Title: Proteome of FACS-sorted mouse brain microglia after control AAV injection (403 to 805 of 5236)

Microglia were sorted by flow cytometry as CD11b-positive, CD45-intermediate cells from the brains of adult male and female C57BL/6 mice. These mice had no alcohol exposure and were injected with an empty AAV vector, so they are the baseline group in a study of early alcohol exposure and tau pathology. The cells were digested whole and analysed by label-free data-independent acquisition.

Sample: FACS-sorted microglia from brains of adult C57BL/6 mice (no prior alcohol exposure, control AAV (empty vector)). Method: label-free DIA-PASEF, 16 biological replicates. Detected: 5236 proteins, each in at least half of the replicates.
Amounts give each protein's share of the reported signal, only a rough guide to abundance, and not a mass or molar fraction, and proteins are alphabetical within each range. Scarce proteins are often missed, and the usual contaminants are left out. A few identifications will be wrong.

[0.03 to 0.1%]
Gene	Name
Acaa1a	3-ketoacyl-CoA thiolase A, peroxisomal
Acadl	Long-chain specific acyl-CoA dehydrogenase, mitochondrial
Aco1	Cytoplasmic aconitate hydratase
Acp1	Low molecular weight phosphotyrosine protein phosphatase
Actl6a	Actin-like protein 6A
Ahcy	Adenosylhomocysteinase
Ak2	Adenylate kinase 2, mitochondrial
Akr1a1	Aldo-keto reductase family 1 member A1
Akr1b10	aldose reductase
Aldh6a1	Methylmalonate-semialdehyde/malonate-semialdehyde dehydrogenase [acylating], mitochondrial
Anxa6	Annexin A6
Anxa7	Annexin A7
Ap2b1	AP-2 complex subunit beta
Api5	Apoptosis inhibitor 5
Arglu1	Arginine and glutamate-rich protein 1
Arsa	Arylsulfatase A
Atp1b1	Sodium/potassium-transporting ATPase subunit beta-1
Atp5f1c	ATP synthase F(1) complex subunit gamma, mitochondrial
Atp5pb	ATP synthase peripheral stalk subunit b, mitochondrial
Atp5po	ATP synthase peripheral stalk subunit OSCP, mitochondrial
Atp6v1b2	V-type proton ATPase subunit B, brain isoform
B2m	Beta-2-microglobulin
Bacc1	BPTF-associated chromatin complex component 1
Blvrb	Flavin reductase (NADPH)
Bub3	Mitotic checkpoint protein BUB3
C1qa	Complement C1q subcomponent subunit A
Camk1	Calcium/calmodulin-dependent protein kinase type 1
Capg	Macrophage-capping protein
Cat	Catalase
Cbr1	Carbonyl reductase [NADPH] 1
Cbx1	Chromobox protein homolog 1
Cbx3	Chromobox protein homolog 3
Cct3	T-complex protein 1 subunit gamma
Cct8	T-complex protein 1 subunit theta
Cdc42	Cell division control protein 42 homolog
Celf2	CUGBP Elav-like family member 2
Cnpy2	Protein canopy homolog 2
Coro1b	Coronin-1B
Cpsf6	Cleavage and polyadenylation specificity factor subunit 6
Csf1r	Macrophage colony-stimulating factor 1 receptor
Cstb	Cystatin-B
Ctbp1	C-terminal-binding protein 1
Cyc1	Cytochrome c1, heme protein, mitochondrial
Cyfip1	Cytoplasmic FMR1-interacting protein 1
Dbnl	Drebrin-like protein
Decr1	2,4-dienoyl-CoA reductase [(3E)-enoyl-CoA-producing], mitochondrial
Dek	Protein DEK
Dguok	Deoxyguanosine kinase, mitochondrial
Dlat	Dihydrolipoyllysine-residue acetyltransferase component of pyruvate dehydrogenase complex, mitochondrial
Dnajc8	DnaJ homolog subfamily C member 8
Eef1g	Elongation factor 1-gamma
Ehd4	EH domain-containing protein 4
Eif1ax	Eukaryotic translation initiation factor 1A, X-chromosomal
Eif4a3	Eukaryotic initiation factor 4A-III
Eif4h	Eukaryotic translation initiation factor 4H
Elmo1	Engulfment and cell motility protein 1
Elob	Elongin-B
Epb41l2	Band 4.1-like protein 2
Etfa	Electron transfer flavoprotein subunit alpha, mitochondrial
Fh	Fumarate hydratase, mitochondrial
Fubp3	Far upstream element (FUSE) binding protein 3
Ganab	Neutral alpha-glucosidase AB
Gmfb	Glia maturation factor beta
Gns	N-acetylglucosamine-6-sulfatase
Grb2	Growth factor receptor-bound protein 2
Grpel1	GrpE protein homolog 1, mitochondrial
Gtf2i	General transcription factor II-I
H2ac21	Histone H2A type 2-B
Hadh	Hydroxyacyl-coenzyme A dehydrogenase, mitochondrial
Hadha	Trifunctional enzyme subunit alpha, mitochondrial
Hcfc1	Host cell factor 1
Hdac1	Histone deacetylase 1
Hmox2	Heme oxygenase 2
Hnrnpa0	Heterogeneous nuclear ribonucleoprotein A0
Hnrnph2	Heterogeneous nuclear ribonucleoprotein H2
Hnrnpr	Heterogeneous nuclear ribonucleoprotein Q
Hnrnpul1	Heterogeneous nuclear ribonucleoprotein U-like protein 1
Hp1bp3	Heterochromatin protein 1-binding protein 3
Ighg2c	Immunoglobulin heavy constant gamma 2C
Ilf3	Interleukin enhancer-binding factor 3
Impa1	Inositol monophosphatase 1
Lmna	Prelamin-A/C
Lrrc59	Leucine-rich repeat-containing protein 59
Lsm7	U6 snRNA-associated Sm-like protein LSm7
Lsm8	U6 snRNA-associated Sm-like protein LSm8
Luc7l2	Putative RNA-binding protein Luc7-like 2
Lyn	Tyrosine-protein kinase Lyn
M6pr	Cation-dependent mannose-6-phosphate receptor
Man2b1	Lysosomal alpha-mannosidase
Mapk3	Mitogen-activated protein kinase 3
Mapre1	Microtubule-associated protein RP/EB family member 1
Mat2a	S-adenosylmethionine synthase isoform type-2
Mbnl1	Muscleblind-like protein 1
Mlec	Malectin
Mpeg1	Macrophage-expressed gene 1 protein
Mtarc2	Mitochondrial amidoxime reducing component 2
Mtdh	Protein LYRIC
Naxe	NAD(P)H-hydrate epimerase
Ndufa13	NADH dehydrogenase [ubiquinone] 1 alpha subcomplex subunit 13
Ndufa2	NADH dehydrogenase [ubiquinone] 1 alpha subcomplex subunit 2
Ndufs1	NADH-ubiquinone oxidoreductase 75 kDa subunit, mitochondrial
Nme2	Nucleoside diphosphate kinase B
Nsfl1c	NSFL1 cofactor p47
Nudt21	Cleavage and polyadenylation specificity factor subunit 5
Ostf1	Osteoclast-stimulating factor 1
Pabpc1	Polyadenylate-binding protein 1
Pabpn1	Polyadenylate-binding protein 2
Pacsin2	Protein kinase C and casein kinase substrate in neurons protein 2
Pak2	Serine/threonine-protein kinase PAK 2
Pdha1	Pyruvate dehydrogenase E1 component subunit alpha, somatic form, mitochondrial
Pgam1	Phosphoglycerate mutase 1
Pgls	6-phosphogluconolactonase
Phb2	Prohibitin-2
Phf5a	PHD finger-like domain-containing protein 5A
Phyhd1	Phytanoyl-CoA dioxygenase domain-containing protein 1
Picalm	Phosphatidylinositol-binding clathrin assembly protein
Pitpna	Phosphatidylinositol transfer protein alpha isoform
Pla2g15	Lysosomal phospholipase A and acyltransferase
Ppp1ca	Serine/threonine-protein phosphatase PP1-alpha catalytic subunit
Ppp2r1a	Serine/threonine-protein phosphatase 2A 65 kDa regulatory subunit A alpha isoform
Psma6	Proteasome subunit alpha type-6
Psmb1	Proteasome subunit beta type-1
Psmb7	Proteasome subunit beta type-7
Psmb9	Proteasome subunit beta type-9
Ptbp3	Polypyrimidine tract-binding protein 3
Ptpn6	Tyrosine-protein phosphatase non-receptor type 6
Rab18	Ras-related protein Rab-18
Rab1a	Ras-related protein Rab-1A
Rab1b	Ras-related protein Rab-1B
Rab2a	Ras-related protein Rab-2A
Rab5b	Ras-related protein Rab-5B
Rad23b	UV excision repair protein RAD23 homolog B
Raly	RNA-binding protein Raly
Ranbp1	Ran-specific GTPase-activating protein
Rbm8a	RNA-binding protein 8A
Rnaset2a/Rnaset2b	Ribonuclease T2-A
Rpl23	Large ribosomal subunit protein uL14
Rpl23a	Large ribosomal subunit protein uL23
Rpl26	Large ribosomal subunit protein uL24
Rpl27a	Large ribosomal subunit protein uL15
Rpl31	Large ribosomal subunit protein eL31
Rpl35a	Large ribosomal subunit protein eL33
Rpl38	Large ribosomal subunit protein eL38
Rps11	Small ribosomal subunit protein uS17
Rps14	Small ribosomal subunit protein uS11
Rps16	Small ribosomal subunit protein uS9
Rps21	Small ribosomal subunit protein eS21
Rps3a	Small ribosomal subunit protein eS1
Rps8	Small ribosomal subunit protein eS8
Rps9	Small ribosomal subunit protein uS4
Ruvbl2	RuvB-like 2
Sec61g	Protein transport protein Sec61 subunit gamma
Serpine2	Glia-derived nexin
Sf3a1	Splicing factor 3A subunit 1
Sf3b2	Splicing factor 3B subunit 2
Sf3b6	Splicing factor 3B subunit 6
Sh3glb1	Endophilin-B1
Slc25a3	Solute carrier family 25 member 3
Slmap	Sarcolemmal membrane-associated protein
Smarcc2	SWI/SNF complex subunit SMARCC2
Snap25	Synaptosomal-associated protein 25
Snd1	Staphylococcal nuclease domain-containing protein 1
Snx2	Sorting nexin-2
Snx3	Sorting nexin-3
Ssb	Lupus La protein homolog
Ssr4	Translocon-associated protein subunit delta
Sting1	Stimulator of interferon genes protein
Sumo1	Small ubiquitin-related modifier 1
Syngr1	Synaptogyrin-1
Tcea1	Transcription elongation factor A protein 1
Tma7	Translation machinery-associated protein 7
Tmem119	Transmembrane protein 119
Tor1aip1	Torsin-1A-interacting protein 1
Tpd52l2	Tumor protein D54
Tppp	Tubulin polymerization-promoting protein
Tra2b	Transformer-2 protein homolog beta
Tubb2b	Tubulin beta-2B chain
Tufm	Elongation factor Tu, mitochondrial
Twf2	Twinfilin-2
Uap1l1	UDP-N-acetylhexosamine pyrophosphorylase-like protein 1
Uba2	SUMO-activating enzyme subunit 2
Ube2d3	Ubiquitin-conjugating enzyme E2 D3
Vim	Vimentin
Vps26a	Vacuolar protein sorting-associated protein 26A
Vwa5a	von Willebrand factor A domain-containing protein 5A
Znf207	BUB3-interacting and GLEBS motif-containing protein ZNF207

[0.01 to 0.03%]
Gene	Protein
4931406C07Rik	RIKEN cDNA 4931406C07 gene
Acaa2	3-ketoacyl-CoA thiolase, mitochondrial
Acin1	Apoptotic chromatin condensation inducer in the nucleus
Acot13	Acyl-coenzyme A thioesterase 13
Adh5	Alcohol dehydrogenase class-3
Akr1b7	Aldo-keto reductase family 1 member B7
Aldh9a1	4-trimethylaminobutyraldehyde dehydrogenase
Aldoc	Fructose-bisphosphate aldolase C
Anp32e	Acidic leucine-rich nuclear phosphoprotein 32 family member E
Apbb1ip	Amyloid beta A4 precursor protein-binding family B member 1-interacting protein
Apoe	Apolipoprotein E
Arf2	ADP-ribosylation factor 2
Arpc1b	Actin-related protein 2/3 complex subunit 1B
Asph	Aspartyl/asparaginyl beta-hydroxylase
Atic	Bifunctional purine biosynthesis protein ATIC
Atp1a3	Sodium/potassium-transporting ATPase subunit alpha-3
Atp2a2	Sarcoplasmic/endoplasmic reticulum calcium ATPase 2
Atp5mf	ATP synthase F(0) complex subunit f, mitochondrial
Atp6v1a	V-type proton ATPase catalytic subunit A
Atp6v1f	V-type proton ATPase subunit F
Bclaf1	Bcl-2-associated transcription factor 1
Btf3l4	Transcription factor BTF3 homolog 4
C1qc	Complement C1q subcomponent subunit C
Ca2	Carbonic anhydrase 2
Camk2d	Calcium/calmodulin-dependent protein kinase type II subunit delta
Capza1	F-actin-capping protein subunit alpha-1
Cbln4	Cerebellin-4
Ccar1	Cell division cycle and apoptosis regulator protein 1
Cct2	T-complex protein 1 subunit beta
Cdk13	Cyclin-dependent kinase 13
Cirbp	Cold-inducible RNA-binding protein
Cnp	2',3'-cyclic-nucleotide 3'-phosphodiesterase
Cnpy3	Protein canopy homolog 3
Comt	Catechol O-methyltransferase
Cstf2	Cleavage stimulation factor subunit 2
Ctsa	Lysosomal protective protein
Ctsf	Cathepsin F
Cyb5r3	NADH-cytochrome b5 reductase 3
Cycs	Cytochrome c, somatic
Dcps	m7GpppX diphosphatase
Dctn2	Dynactin subunit 2
Ddx1	ATP-dependent RNA helicase DDX1
Dock2	Dedicator of cytokinesis protein 2
Dynll1	Dynein light chain 1, cytoplasmic
Echs1	Enoyl-CoA hydratase, mitochondrial
Eci1	Enoyl-CoA delta isomerase 1, mitochondrial
Eloc	Elongin-C
Eno3	Beta-enolase
Esd	S-formylglutathione hydrolase
Fam3c	Protein FAM3C
Fam98b	Protein FAM98B
Fbl	rRNA 2'-O-methyltransferase fibrillarin
Fcgr1	High affinity immunoglobulin gamma Fc receptor I
Fcgr2	Low affinity immunoglobulin gamma Fc region receptor II
Fgd2	FYVE, RhoGEF and PH domain-containing protein 2
Fis1	Mitochondrial fission 1 protein
Fkbp1a	Peptidyl-prolyl cis-trans isomerase FKBP1A
G6pdx	Glucose-6-phosphate 1-dehydrogenase X
Gatd1	Glutamine amidotransferase-like class 1 domain-containing protein 1
Gba1	Lysosomal acid glucosylceramidase
Gdi1	Rab GDP dissociation inhibitor alpha
Gmfg	Glia maturation factor gamma
Gmpr2	GMP reductase 2
Golm1	Golgi membrane protein 1
Got1	Aspartate aminotransferase, cytoplasmic
Gpd1l	Glycerol-3-phosphate dehydrogenase 1-like protein
Gspt1	Eukaryotic peptide chain release factor GTP-binding subunit ERF3A
Gstm1	Glutathione S-transferase Mu 1
H1-3	Histone H1.3
H2bc21	Histone H2B type 2-E
Hk1	Hexokinase-1
Hspa4	Heat shock 70 kDa protein 4
Idh1	Isocitrate dehydrogenase [NADP] cytoplasmic
Ilkap	Integrin-linked kinase-associated serine/threonine phosphatase 2C
Immt	MICOS complex subunit Mic60
Kras	GTPase KRas
Lactb2	Endoribonuclease LACTB2
Lamtor2	Ragulator complex protein LAMTOR2
Lap3	Cytosol aminopeptidase
Lima1	LIM domain and actin-binding protein 1
Lman1	Protein ERGIC-53
Lman2	Vesicular integral-membrane protein VIP36
Lrpap1	Alpha-2-macroglobulin receptor-associated protein
Lypla1	Acyl-protein thioesterase 1
Lzic	Protein LZIC
Manf	Mesencephalic astrocyte-derived neurotrophic factor
Mat2b	Methionine adenosyltransferase 2 subunit beta
Mecp2	Methyl-CpG-binding protein 2
Mtap	S-methyl-5'-thioadenosine phosphorylase
Mydgf	Myeloid-derived growth factor
Myef2	Myelin expression factor 2
Myg1	MYG1 exonuclease
Naca	Nascent polypeptide-associated complex subunit alpha, muscle-specific form
Ncf1	Neutrophil cytosol factor 1
Ncf2	Neutrophil cytosol factor 2
Nckap1l	Nck-associated protein 1-like
Ndufa10	NADH dehydrogenase [ubiquinone] 1 alpha subcomplex subunit 10, mitochondrial
Ndufb10	NADH dehydrogenase [ubiquinone] 1 beta subcomplex subunit 10
Ndufb11	NADH dehydrogenase [ubiquinone] 1 beta subcomplex subunit 11, mitochondrial
Ndufb5	NADH dehydrogenase [ubiquinone] 1 beta subcomplex subunit 5, mitochondrial
Ndufb8	NADH dehydrogenase [ubiquinone] 1 beta subcomplex subunit 8, mitochondrial
Ndufb9	NADH dehydrogenase [ubiquinone] 1 beta subcomplex subunit 9
Ndufs3	NADH dehydrogenase [ubiquinone] iron-sulfur protein 3, mitochondrial
Ndufs5	NADH dehydrogenase [ubiquinone] iron-sulfur protein 5
Nek7	Serine/threonine-protein kinase Nek7
Nipsnap1	Protein NipSnap homolog 1
Nipsnap2	Protein NipSnap homolog 2
Nup93	Nuclear pore complex protein Nup93
Nup98	Nuclear pore complex protein Nup98-Nup96
Ociad1	OCIA domain-containing protein 1
Ogdh	2-oxoglutarate dehydrogenase complex component E1
Pa2g4	Proliferation-associated protein 2G4
Parp1	Poly [ADP-ribose] polymerase 1
Pcbp2	Poly(rC)-binding protein 2
Pck2	Phosphoenolpyruvate carboxykinase [GTP], mitochondrial
Pcnp	PEST proteolytic signal-containing nuclear protein
Pea15	Astrocytic phosphoprotein PEA-15
Pgrmc1	Membrane-associated progesterone receptor component 1
Plek	Pleckstrin
Polr2e	DNA-directed RNA polymerases I, II, and III subunit RPABC1
Polr2g	DNA-directed RNA polymerase II subunit RPB7
Pon3	Serum paraoxonase/lactonase 3
Ppp3ca	Protein phosphatase 3 catalytic subunit alpha
Pqbp1	Polyglutamine-binding protein 1
Prpf40a	Pre-mRNA-processing factor 40 homolog A
Psma2	Proteasome subunit alpha type-2
Psmb6	Proteasome subunit beta type-6
Psmc2	26S proteasome regulatory subunit 7
Psmc5	26S proteasome regulatory subunit 8
Psmc6	26S proteasome regulatory subunit 10B
Psmd13	26S proteasome non-ATPase regulatory subunit 13
Psmd14	26S proteasome non-ATPase regulatory subunit 14
Pspc1	Paraspeckle component 1
Ptges3	Prostaglandin E synthase 3
Ptpa	Serine/threonine-protein phosphatase 2A activator
Puf60	Poly(U)-binding-splicing factor PUF60
Pura	Transcriptional activator protein Pur-alpha
Rala	Ras-related protein Ral-A
Ralb	Ras-related protein Ral-B
Ranbp2	E3 SUMO-protein ligase RanBP2
Rap1gds1	Rap1 GTPase-GDP dissociation stimulator 1
Rap2c	Ras-related protein Rap-2c
Raver1	Ribonucleoprotein PTB-binding 1
Rbbp9	Serine hydrolase RBBP9
Rbm17	Splicing factor 45
Rbm25	RNA-binding protein 25
Rcc2	Protein RCC2
Renbp	N-acylglucosamine 2-epimerase
Rpl10a	Large ribosomal subunit protein uL1
Rpl19	Large ribosomal subunit protein eL19
Rpl4	Large ribosomal subunit protein uL4
Rpl7a	Large ribosomal subunit protein eL8
Rpl9	Large ribosomal subunit protein uL6
Rprd1b	Regulation of nuclear pre-mRNA domain-containing protein 1B
Rps10	Small ribosomal subunit protein eS10
Rps2	Small ribosomal subunit protein uS5
Rps20	Small ribosomal subunit protein uS10
Rps23	Small ribosomal subunit protein uS12
Rps28	Small ribosomal subunit protein eS28
Rps29	Small ribosomal subunit protein uS14
Rps3	Small ribosomal subunit protein uS3
Rps4x	Small ribosomal subunit protein eS4
Rps6	Small ribosomal subunit protein eS6
Rps6ka1	Ribosomal protein S6 kinase alpha-1
Rps7	Small ribosomal subunit protein eS7
Rsu1	Ras suppressor protein 1
Rtn1	Reticulon-1
Rtn3	Reticulon-3
S100a13	Protein S100-A13
Sap18	Histone deacetylase complex subunit SAP18
Sec31a	Protein transport protein Sec31A
Sf3a3	Splicing factor 3A subunit 3
Sf3b1	Splicing factor 3B subunit 1
Sf3b3	Splicing factor 3B subunit 3
Sgpl1	Sphingosine-1-phosphate lyase 1
Smap2	Stromal membrane-associated protein 2
Smc1a	Structural maintenance of chromosomes protein 1A
Smc3	Structural maintenance of chromosomes protein 3
Snrnp70	U1 small nuclear ribonucleoprotein 70 kDa
Snrpa	U1 small nuclear ribonucleoprotein A
Snrpa1	U2 small nuclear ribonucleoprotein A'
Snrpb2	U2 small nuclear ribonucleoprotein B''
Snrpf	Small nuclear ribonucleoprotein F
Snw1	SNW domain-containing protein 1
Snx12	Sorting nexin-12
Son	Protein SON
Sord	Sorbitol dehydrogenase
Spr	Sepiapterin reductase
Srm	Spermidine synthase
Srrm2	Serine/arginine repetitive matrix protein 2
Srrt	Serrate RNA effector molecule homolog
Suclg1	Succinate--CoA ligase [ADP/GDP-forming] subunit alpha, mitochondrial
Tagln2	Transgelin-2
Tcof1	Treacle protein
Tf	Serotransferrin
Tfg	TFG protein
Tgm2	Protein-glutamine gamma-glutamyltransferase 2
Tial1	Nucleolysin TIAR
Tiprl	TIP41-like protein
Tmed4	Transmembrane emp24 domain-containing protein 4
Tmem109	Voltage-gated monoatomic cation channel TMEM109
Tmx3	Protein disulfide-isomerase TMX3
Tpr	Nucleoprotein TPR
Trappc3	Trafficking protein particle complex subunit 3
Trmt112	Multifunctional methyltransferase subunit TRM112-like protein
Txndc17	Thioredoxin domain-containing protein 17
U2af1	Splicing factor U2AF 35 kDa subunit
Uba1	Ubiquitin-like modifier-activating enzyme 1
Uqcrb	Cytochrome b-c1 complex subunit 7
Uqcrc2	Cytochrome b-c1 complex subunit 2, mitochondrial
Vamp8	Vesicle-associated membrane protein 8
Vav1	Proto-oncogene vav
Vma21	Vacuolar ATPase assembly integral membrane protein Vma21
Vps35	Vacuolar protein sorting-associated protein 35
Vps4b	Vacuolar protein sorting-associated protein 4B
Wipf1	WAS/WASL-interacting protein family member 1
Zzef1	Zinc finger ZZ-type and EF-hand domain-containing protein 1